Hapstr1, HUWE1-associated protein modifying stress responses, Mus musculus

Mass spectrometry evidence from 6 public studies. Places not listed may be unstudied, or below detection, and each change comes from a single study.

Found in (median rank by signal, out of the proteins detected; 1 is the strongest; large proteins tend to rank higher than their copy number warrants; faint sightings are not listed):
* mini-oocytes [rank 3700 of 6000 (1 study)]

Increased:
* 6-AN/Cys@ZIF-8 (24 h) vs untreated, in mouse Hepa1-6 hepatoma cells: 3.3x (n=4)
* HCC recurrence vs no recurrence, in distant normal liver tissue of mice with hepatocellular carcinoma: 2.2x (n=7)

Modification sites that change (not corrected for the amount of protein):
* S167 phosphorylation (Q14AM7): HBSS starvation (1 h) vs fed DMEM, in ULK1-re-expressing cells, in ULK1/ULK2 double knockout mouse embryonic fibroblasts: 2.2x lower (n=5)
* S167 phosphorylation (Q14AM7): day 3 vs day 1 after plating, Erk1 R84H, in mouse NIH3T3 cell clones stably expressing human Erk1: 2.4x lower (n=3)
* S212 phosphorylation (Q14AM7): Ybx1 shRNA knockdown vs non-targeting shRNA, in mouse Ba/F3 pro-B cells expressing JAK2 V617F: 2.6x lower (n=4)
* S212 phosphorylation (Q14AM7): HBSS starvation (1 h) vs fed DMEM, in ULK1-re-expressing cells, in ULK1/ULK2 double knockout mouse embryonic fibroblasts: 2x lower (n=5)